Homo sapiens Tumor protein p53-inducible protein 11 (Q99785)

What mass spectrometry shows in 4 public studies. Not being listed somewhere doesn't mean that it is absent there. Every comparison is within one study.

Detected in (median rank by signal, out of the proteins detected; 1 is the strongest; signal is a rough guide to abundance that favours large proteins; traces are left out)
• coronary artery smooth muscle cells [rank 830 of 3600 (2 studies, 770 to 880)]
• craniopharyngioma [rank 3600 of 5300 (1 study)]
• SEM cells [rank 5000 of 8100 (1 study)]